## ahpC (Alkyl hydroperoxide reductase C), Mycobacterium tuberculosis [P9WQB7]

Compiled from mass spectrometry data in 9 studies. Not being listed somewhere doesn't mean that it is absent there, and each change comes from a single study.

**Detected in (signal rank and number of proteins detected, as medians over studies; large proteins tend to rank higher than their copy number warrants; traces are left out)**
- cultured cells	no. 280 of 2100 (7 studies, 140 to 1500)

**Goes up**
- zinc-limited vs zinc-replete medium [Mycobacterium tuberculosis H37Rv cultures in Sauton's medium]: 39× (n=3)
- corramycin (0.125x MIC, 5 d) vs DMSO [Mycobacterium tuberculosis H37Ra cells grown in 7H9 medium with OADC]: 6.7× (n=4)

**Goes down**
- heme vs ferric citrate as sole iron source, in wild type [Mycobacterium tuberculosis wild-type cultures]: 8.4× (n=4)